Title: Proteome of Dysgonomonas gadei grown on D-arabinan as sole carbon source [1-283 of 1415]

Dysgonomonas gadei is a human gut bacterium of the Bacteroidetes that can break down the D-arabinan core of arabinogalactan, a polysaccharide in the cell wall of Mycobacterium tuberculosis and other mycobacteria. Cells were grown to mid-log phase on D-arabinan as the only carbon source. The D-arabinan was prepared from mycobacterial arabinogalactan by stripping most of its galactan with gut-bacterial galactofuranosidases. Whole cells were lysed in detergent to profile total protein, and Bacteroidetes typically encode the proteins for using a given glycan in clustered polysaccharide utilization loci.

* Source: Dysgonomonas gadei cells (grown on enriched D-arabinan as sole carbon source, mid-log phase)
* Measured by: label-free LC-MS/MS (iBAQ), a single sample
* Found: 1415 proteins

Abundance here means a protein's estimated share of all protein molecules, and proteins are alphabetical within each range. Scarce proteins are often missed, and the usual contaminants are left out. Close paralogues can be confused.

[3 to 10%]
* HMPREF9455_01127 – MotA_ExbB domain-containing protein [F5IW77]
* tuf – Elongation factor Tu [F5J011]

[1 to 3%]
* eno – Enolase [F5IZU2]
* fucI – L-fucose isomerase [F5IZF5]
* groL – 60 kDa chaperonin [F5J2T2]
* HMPREF9455_00135 – Tetratricopeptide repeat protein [F5ISR8]
* HMPREF9455_01505 – DUF1080 domain-containing protein [F5IWN8]
* HMPREF9455_01557 – Histone H1-like protein Hc1 [F5IWU0]
* HMPREF9455_01773 – Fructose-bisphosphate aldolase [F5IXF6]
* HMPREF9455_03576 – DNA-binding protein HU-beta [F5J2K9]
* HMPREF9455_03773 – Glyceraldehyde-3-phosphate dehydrogenase [F5J356]
* HMPREF9455_04122 – DNA-binding protein HU [F5J455]
* rplL – 50S ribosomal protein L7/L12 [F5J005]
* rplO – 50S ribosomal protein L15 [F5J045]
* rpmC – 50S ribosomal protein L29 [F5J056]

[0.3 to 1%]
* adk – Adenylate kinase [F5IZP7]
* dnaK – Chaperone protein DnaK [F5IY60]
* fusA – Elongation factor G [F5J066]
* glpK – Glycerol kinase [F5IVH0]
* gpmA – 2,3-bisphosphoglycerate-dependent phosphoglycerate mutase [F5J3J8]
* groS – 10 kDa chaperonin [F5J2T3]
* HMPREF9455_00143 – Chromosome partition protein Smc [F5ISS6]
* HMPREF9455_00310 – Acetolactate synthase, small subunit [F5IT93]
* HMPREF9455_00312 – Ketol-acid reductoisomerase (NADP(+)) [F5IT95]
* HMPREF9455_00977 – D-3-phosphoglycerate dehydrogenase [F5IVS7]
* HMPREF9455_01060 – Propionyl-CoA carboxylase subunit beta [F5IW10]
* HMPREF9455_01061 – Methylmalonyl-CoA epimerase [F5IW11]
* HMPREF9455_01124 – Protein TonB [F5IW74]
* HMPREF9455_01125 – Biopolymer transporter ExbD [F5IW75]
* HMPREF9455_01126 – Biopolymer transporter ExbD [F5IW76]
* HMPREF9455_01147 – OmpA-like domain-containing protein [F5IW97]
* HMPREF9455_01506 – GFO_IDH_MocA domain-containing protein [F5IWN9]
* HMPREF9455_01860 – Galactokinase [F5IXP3]
* HMPREF9455_02019 – Sec translocon accessory complex subunit YajC [F5IY52]
* HMPREF9455_02165 – SPOR domain-containing protein [F5IYJ8]
* HMPREF9455_02209 – Peptidylprolyl isomerase [F5IZ01]
* HMPREF9455_02210 – HTH asnC-type domain-containing protein [F5IZ02]
* HMPREF9455_02227 – YtxH domain-containing protein [F5IZ19]
* HMPREF9455_02467 – DUF2961 domain-containing protein [F5IZF0]
* HMPREF9455_02619 – 30S ribosomal protein S1 [F5IZV2]
* HMPREF9455_02633 – Pyruvate kinase [F5IZW6]
* HMPREF9455_02664 – Ferritin [F5IZZ7]
* HMPREF9455_02673 – Large ribosomal subunit protein uL10 [F5J006]
* HMPREF9455_02718 – 30S ribosomal protein S14 [F5J051]
* HMPREF9455_02947 – TonB-dependent receptor plug domain-containing protein [F5J0T0]
* HMPREF9455_02993 – YtxH domain-containing protein [F5J0X6]
* HMPREF9455_03228 – Ferritin/DPS protein domain-containing protein [F5J1L1]
* HMPREF9455_03273 – enoyl-[acyl-carrier-protein] reductase (NADH) [F5J1Q6]
* HMPREF9455_03529 – 3-oxoacyl-[acyl-carrier-protein] reductase [F5J2G2]
* HMPREF9455_03781 – DUF4295 domain-containing protein [F5J364]
* mdh – Malate dehydrogenase [F5IT97]
* pfp – Pyrophosphate--fructose 6-phosphate 1-phosphotransferase [F5IUE8]
* pgk – Phosphoglycerate kinase [F5IYM0]
* rplA – 50S ribosomal protein L1 [F5J007]
* rplB – 50S ribosomal protein L2 [F5J061]
* rplC – 50S ribosomal protein L3 [F5J064]
* rplD – 50S ribosomal protein L4 [F5J063]
* rplF – 50S ribosomal protein L6 [F5J049]
* rplM – 50S ribosomal protein L13 [F5J3L7]
* rplN – 50S ribosomal protein L14 [F5J054]
* rplP – 50S ribosomal protein L16 [F5J057]
* rplQ – 50S ribosomal protein L17 [F5J036]
* rplR – 50S ribosomal protein L18 [F5J048]
* rplS – 50S ribosomal protein L19 [F5J242]
* rplT – 50S ribosomal protein L20 [F5IV28]
* rplU – 50S ribosomal protein L21 [F5IVU9]
* rplV – 50S ribosomal protein L22 [F5J059]
* rplW – 50S ribosomal protein L23 [F5J062]
* rplX – 50S ribosomal protein L24 [F5J053]
* rplY – 50S ribosomal protein L25 [F5J3J9]
* rpmD – 50S ribosomal protein L30 [F5J046]
* rpmE2 – 50S ribosomal protein L31 type B [F5IXU3]
* rpmG – 50S ribosomal protein L33 [F5J365]
* rpmI – 50S ribosomal protein L35 [F5IV27]
* rpsB – 30S ribosomal protein S2 [F5J3L9]
* rpsD – 30S ribosomal protein S4 [F5J038]
* rpsE – 30S ribosomal protein S5 [F5J047]
* rpsF – 30S ribosomal protein S6 [F5IUS4]
* rpsG – 30S ribosomal protein S7 [F5J067]
* rpsH – 30S ribosomal protein S8 [F5J050]
* rpsI – 30S ribosomal protein S9 [F5J3L8]
* rpsJ – 30S ribosomal protein S10 [F5J065]
* rpsK – 30S ribosomal protein S11 [F5J039]
* rpsL – 30S ribosomal protein S12 [F5J068]
* rpsM – 30S ribosomal protein S13 [F5J040]
* rpsO – 30S ribosomal protein S15 [F5J0E5]
* rpsP – 30S ribosomal protein S16 [F5IY04]
* rpsQ – 30S ribosomal protein S17 [F5J055]
* rpsR – 30S ribosomal protein S18 [F5IUS5]
* rpsS – 30S ribosomal protein S19 [F5J060]
* rpsT – 30S ribosomal protein S20 [F5IY03]
* rpsU – 30S ribosomal protein S21 [F5J014]
* serC – Phosphoserine aminotransferase [F5IVS6]
* tsf – Elongation factor Ts [F5J3M0]

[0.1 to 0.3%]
* atpA – ATP synthase subunit alpha [F5IYI2]
* atpD – ATP synthase subunit beta [F5IYI9]
* atpF – ATP synthase subunit b [F5IYI4]
* clpP – ATP-dependent Clp protease proteolytic subunit [F5IUT5]
* frr – Ribosome-recycling factor [F5IWA5]
* glyA – Serine hydroxymethyltransferase [F5IWC5]
* glyQS – Glycine--tRNA ligase [F5J095]
* HMPREF9455_00020 – DUF1508 domain-containing protein [F5ISF3]
* HMPREF9455_00065 – PDZ domain-containing protein [F5ISJ8]
* HMPREF9455_00187 – DksA C4-type domain-containing protein [F5ISX0]
* HMPREF9455_00226 – Methylmalonyl-CoA mutase large subunit [F5IT09]
* HMPREF9455_00227 – Methylmalonyl-CoA mutase small subunit [F5IT10]
* HMPREF9455_00309 – Acetolactate synthase [F5IT92]
* HMPREF9455_00682 – TPR_REGION domain-containing protein [F5IUB5]
* HMPREF9455_00684 – Glucokinase [F5IUB7]
* HMPREF9455_00866 – Arabinan endo-1,5-alpha-L-arabinosidase A [F5IVG6]
* HMPREF9455_00867 – Aldose 1-epimerase [F5IVG7]
* HMPREF9455_00868 – Uncharacterized protein [F5IVG8]
* HMPREF9455_00871 – Glycerol-3-phosphate dehydrogenase [F5IVH1]
* HMPREF9455_00946 – 4Fe-4S ferredoxin-type domain-containing protein [F5IVP6]
* HMPREF9455_00947 – succinate dehydrogenase [F5IVP7]
* HMPREF9455_00961 – TonB-dependent receptor plug domain-containing protein [F5IVR1]
* HMPREF9455_00967 – Glutamate dehydrogenase [F5IVR7]
* HMPREF9455_00993 – Glutamine synthetase [F5IVU3]
* HMPREF9455_01014 – Pyruvate:ferredoxin oxidoreductase [F5IVW4]
* HMPREF9455_01058 – Lipoyl-binding domain-containing protein [F5IW08]
* HMPREF9455_01097 – RRM domain-containing protein [F5IW47]
* HMPREF9455_01108 – Winged helix-turn-helix domain-containing protein [F5IW58]
* HMPREF9455_01121 – Tetratricopeptide repeat protein [F5IW71]
* HMPREF9455_01135 – zf-RING_7 domain-containing protein [F5IW85]
* HMPREF9455_01214 – Outer membrane protein [F5IUR4]
* HMPREF9455_01234 – Trigger factor tig [F5IUT4]
* HMPREF9455_01298 – Pseudouridine synthase [F5IUZ8]
* HMPREF9455_01336 – 3-oxoacyl-[acyl-carrier-protein] synthase 2 [F5IV36]
* HMPREF9455_01774 – NTP_transferase domain-containing protein [F5IXF7]
* HMPREF9455_01783 – Hexokinase [F5IXG6]
* HMPREF9455_01793 – Chaperone protein HtpG [F5IXH6]
* HMPREF9455_01804 – OmpA-like domain-containing protein [F5IXI7]
* HMPREF9455_01927 – Phosphoglucomutase [F5IXW0]
* HMPREF9455_01929 – HlyD_D23 domain-containing protein [F5IXW2]
* HMPREF9455_01934 – Rubrerythrin [F5IXW7]
* HMPREF9455_02007 – Superoxide dismutase [F5IY40]
* HMPREF9455_02247 – ATPase [F5IZ39]
* HMPREF9455_02465 – HTH lacI-type domain-containing protein [F5IZE8]
* HMPREF9455_02469 – Lipoprotein [F5IZF2]
* HMPREF9455_02473 – TonB-dependent receptor plug domain-containing protein [F5IZF6]
* HMPREF9455_02474 – RagB/SusD domain-containing protein [F5IZF7]
* HMPREF9455_02475 – DUF4945 domain-containing protein [F5IZF8]
* HMPREF9455_02476 – TonB-dependent receptor plug domain-containing protein [F5IZF9]
* HMPREF9455_02477 – RagB/SusD domain-containing protein [F5IZG0]
* HMPREF9455_02482 – Ribulokinase [F5IZG5]
* HMPREF9455_02521 – TonB-dependent receptor plug domain-containing protein [F5IZK4]
* HMPREF9455_02522 – RagB/SusD domain-containing protein [F5IZK5]
* HMPREF9455_02644 – OmpA-like domain-containing protein [F5IZX7]
* HMPREF9455_02679 – Ribosomal subunit interface protein [F5J012]
* HMPREF9455_02811 – DUF3127 domain-containing protein [F5J0E4]
* HMPREF9455_02822 – AcetylCoA_hyd_C domain-containing protein [F5J0F5]
* HMPREF9455_02842 – TRANSKETOLASE_1 domain-containing protein [F5J0H5]
* HMPREF9455_02945 – Pesticidal crystal protein Cry22Aa Ig-like domain-containing protein [F5J0S8]
* HMPREF9455_02946 – SusD/RagB family nutrient-binding outer membrane lipoprotein [F5J0S9]
* HMPREF9455_02973 – DUF3417 domain-containing protein [F5J0V6]
* HMPREF9455_03362 – IPT/TIG domain-containing protein [F5J2A3]
* HMPREF9455_03363 – TonB-dependent receptor plug domain-containing protein [F5J2A4]
* HMPREF9455_03365 – DUF4361 domain-containing protein [F5J2A6]
* HMPREF9455_03366 – Uncharacterized protein [F5J2A7]
* HMPREF9455_03396 – Cysteine synthase [F5J201]
* HMPREF9455_03522 – TonB-dependent receptor plug domain-containing protein [F5J2F5]
* HMPREF9455_03664 – Tetratricopeptide repeat-like domain-containing protein [F5J2U7]
* HMPREF9455_03693 – Histone H1-like protein Hc1 [F5J2X6]
* HMPREF9455_03892 – Inos-1-P_synth domain-containing protein [F5J3H5]
* HMPREF9455_03920 – Phosphoenolpyruvate carboxykinase [F5J3K3]
* HMPREF9455_03949 – Transcriptional regulatory protein rprY [F5J3N2]
* HMPREF9455_04090 – PpiC domain-containing protein [F5J423]
* HMPREF9455_04105 – NigD-like C-terminal beta sandwich domain-containing protein [F5J438]
* ilvD – Dihydroxy-acid dehydratase [F5IT90]
* infC – Translation initiation factor IF-3 [F5IV26]
* pnp – Polyribonucleotide nucleotidyltransferase [F5J1X2]
* pyrE – Orotate phosphoribosyltransferase [F5J0S6]
* rho – Transcription termination factor Rho [F5IU90]
* rplE – 50S ribosomal protein L5 [F5J052]
* rplI – 50S ribosomal protein L9 [F5IUS6]
* rplK – 50S ribosomal protein L11 [F5J008]
* rpmB – 50S ribosomal protein L28 [F5J366]
* rpoA – DNA-directed RNA polymerase subunit alpha [F5J037]
* rpoB – DNA-directed RNA polymerase subunit beta [F5J004]
* rpoC – DNA-directed RNA polymerase subunit beta [F5J003]
* rpsC – 30S ribosomal protein S3 [F5J058]
* secF – Multifunctional fusion protein [F5ISZ0]
* tpiA – Triosephosphate isomerase [F5J431]
* tpx – Thiol peroxidase [F5IT59]

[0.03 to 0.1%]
* ackA – Acetate kinase [F5IZQ7]
* asd – Aspartate-semialdehyde dehydrogenase [F5J2H7]
* efp – Elongation factor P [F5IUW7]
* fabH – 3-oxoacyl-[acyl-carrier-protein] synthase 3 [F5IVZ1]
* fabZ – Multifunctional fusion protein [F5IUL9]
* ffh – Signal recognition particle protein [F5J1P3]
* gcvH – Glycine cleavage system H protein [F5J1T0]
* HMPREF9455_00014 – Meso-diaminopimelate D-dehydrogenase [F5ISE7]
* HMPREF9455_00133 – 2-oxoacid:acceptor oxidoreductase, alpha subunit [F5ISR6]
* HMPREF9455_00203 – Malonyl CoA-acyl carrier protein transacylase [F5ISY6]
* HMPREF9455_00267 – Endo/exonuclease/phosphatase domain-containing protein [F5IT50]
* HMPREF9455_00563 – LemA family protein [F5ITZ6]
* HMPREF9455_00662 – Cell shape-determining protein MreB [F5IU95]
* HMPREF9455_00707 – Phosphoenolpyruvate carboxykinase [F5IUE0]
* HMPREF9455_00921 – YceI domain-containing protein [F5IVM1]
* HMPREF9455_00931 – OMP_b-brl domain-containing protein [F5IVN1]
* HMPREF9455_00989 – BIG2 domain-containing protein [F5IVT9]
* HMPREF9455_01020 – DJ-1_PfpI domain-containing protein [F5IVX0]
* HMPREF9455_01084 – Uncharacterized protein [F5IW34]
* HMPREF9455_01114 – DUF3078 domain-containing protein [F5IW64]
* HMPREF9455_01136 – Vitamin B12-dependent ribonucleotide reductase [F5IW86]
* HMPREF9455_01215 – Cytosol non-specific dipeptidase [F5IUR5]
* HMPREF9455_01229 – 6-phosphogluconate dehydrogenase [F5IUS9]
* HMPREF9455_01268 – Peptidase_M3 domain-containing protein [F5IUW8]
* HMPREF9455_01273 – Phosphomannose isomerase type I catalytic domain-containing protein [F5IUX3]
* HMPREF9455_01283 – Translation initiation factor IF-2 N-terminal domain-containing protein [F5IUY3]
* HMPREF9455_01289 – NigD-like C-terminal beta sandwich domain-containing protein [F5IUY9]
* HMPREF9455_01292 – Neutral zinc metallopeptidase [F5IUZ2]
* HMPREF9455_01316 – Branched-chain amino acid aminotransferase [F5IV16]
* HMPREF9455_01332 – Fumarate hydratase class I [F5IV32]
* HMPREF9455_01419 – TonB-dependent receptor plug domain-containing protein [F5IWF2]
* HMPREF9455_01421 – SusE domain-containing protein [F5IWF4]
* HMPREF9455_01422 – Alpha-1,6-mannanase [F5IWF5]
* HMPREF9455_01504 – AP_endonuc_2 domain-containing protein [F5IWN7]
* HMPREF9455_01507 – GFO_IDH_MocA domain-containing protein [F5IWP0]
* HMPREF9455_01523 – GatB/YqeY domain-containing protein [F5IWQ6]
* HMPREF9455_01542 – Beta sliding clamp [F5IWS5]
* HMPREF9455_01801 – 3-keto-alpha-glucoside-1,2-lyase/3-keto-2-hydroxy-glucal hydratase domain-containing protein [F5IXI4]
* HMPREF9455_01817 – RNA polymerase Rpb6 [F5IXK0]
* HMPREF9455_01821 – FeS assembly ATPase SufC [F5IXK4]
* HMPREF9455_01902 – TonB-dependent receptor plug domain-containing protein [F5IXT5]
* HMPREF9455_02070 – OmpA-like domain-containing protein [F5IYA3]
* HMPREF9455_02133 – Tr-type G domain-containing protein [F5IYG6]
* HMPREF9455_02136 – Multidrug resistance protein MdtA-like barrel-sandwich hybrid domain-containing protein [F5IYG9]
* HMPREF9455_02193 – SpoU_methylase domain-containing protein [F5IYY5]
* HMPREF9455_02205 – M20_dimer domain-containing protein [F5IYZ7]
* HMPREF9455_02208 – Peptidyl-prolyl cis-trans isomerase [F5IZ00]
* HMPREF9455_02241 – Tetratricopeptide repeat protein [F5IZ33]
* HMPREF9455_02478 – BIG2 domain-containing protein [F5IZG1]
* HMPREF9455_02479 – DUF2961 domain-containing protein [F5IZG2]
* HMPREF9455_02562 – AIM24 family protein [F5IZP5]
* HMPREF9455_02572 – Phosphate acetyltransferase [F5IZQ5]
* HMPREF9455_02601 – Glutamate synthase, homotetrameric [F5IZT4]
* HMPREF9455_02604 – Pyruvate carboxyltransferase domain-containing protein [F5IZT7]
* HMPREF9455_02613 – Biotin_lipoyl_2 domain-containing protein [F5IZU6]
* HMPREF9455_02746 – Rhodanese domain-containing protein [F5J079]
* HMPREF9455_02758 – Beta_elim_lyase domain-containing protein [F5J091]
* HMPREF9455_02831 – Uncharacterized protein [F5J0G4]
* HMPREF9455_02881 – Outer membrane protein transport protein [F5J0L4]
* HMPREF9455_02944 – Uncharacterized protein [F5J0S7]
* HMPREF9455_03361 – F5/8 type C domain-containing protein [F5J2A2]
* HMPREF9455_03364 – RagB/SusD domain-containing protein [F5J2A5]
* HMPREF9455_03393 – Outer membrane protein [F5J1Z8]
* HMPREF9455_03394 – Outer membrane protein [F5J1Z9]
* HMPREF9455_03461 – Ribose-phosphate pyrophosphokinase [F5J266]
* HMPREF9455_03520 – DUF1735 domain-containing protein [F5J2F3]
* HMPREF9455_03521 – SusD/RagB family nutrient-binding outer membrane lipoprotein [F5J2F4]
* HMPREF9455_03788 – Thioredoxin domain-containing protein [F5J371]
* HMPREF9455_03796 – Aminotran_1_2 domain-containing protein [F5J379]
* HMPREF9455_03814 – STN domain-containing protein [F5J397]
* HMPREF9455_03816 – Alpha-1,2-mannosidase [F5J399]
* HMPREF9455_03953 – Lipoprotein [F5J3N6]
* HMPREF9455_04076 – PHB domain-containing protein [F5J409]
* HMPREF9455_04081 – Probable transcriptional regulatory protein HMPREF9455_04081 [F5J414]
* HMPREF9455_04103 – Single-stranded DNA-binding protein [F5J436]
* HMPREF9455_04115 – 4Fe-4S ferredoxin-type domain-containing protein [F5J448]
* infA – Translation initiation factor IF-1 [F5J042]
* infB – Translation initiation factor IF-2 [F5IUY4]
* leuC – 3-isopropylmalate dehydratase large subunit [F5IST3]
* leuD – 3-isopropylmalate dehydratase small subunit [F5IST4]
* lysA – Diaminopimelate decarboxylase [F5J418]
* nuoB – NADH-quinone oxidoreductase subunit B [F5J451]
* nusA – Transcription termination/antitermination protein NusA [F5IUY2]
* nusG – Transcription termination/antitermination protein NusG [F5J009]
* pfkA – ATP-dependent 6-phosphofructokinase [F5IY46]
* pgi – Glucose-6-phosphate isomerase [F5J3G0]
* ppc – Phosphoenolpyruvate carboxylase [F5J3K4]
* proS – Proline--tRNA ligase [F5J319]
* purE – N5-carboxyaminoimidazole ribonucleotide mutase [F5J1S9]
* pyrG – CTP synthase [F5J2Q0]
* recA – Protein RecA [F5J0W6]
* rpmA – 50S ribosomal protein L27 [F5IVV0]
* rpmF – 50S ribosomal protein L32 [F5IVZ0]
* secA – Protein translocase subunit SecA [F5IUB3]
* secY – Protein translocase subunit SecY [F5J044]
* tal – Probable transaldolase [F5J1W6]
* thiM – Hydroxyethylthiazole kinase [F5IZX2]
* thrS – Threonine--tRNA ligase [F5IV25]
* trpB – Tryptophan synthase beta chain [F5J2R6]

Ribosomal proteins, elongation factors Tu and Ts, glycolytic enzymes such as glyceraldehyde-3-phosphate dehydrogenase, enolase and fructose-bisphosphate aldolase, and HU-type DNA-binding proteins dominate, as expected for a growing bacterial cell. L-fucose isomerase ranks among the dozen most abundant proteins; enzymes of this type can also isomerize D-arabinose, which fits growth on D-arabinan. A MotA/ExbB-domain protein and its partner ExbD are also high; these usually power TonB-dependent outer-membrane import in Bacteroidetes.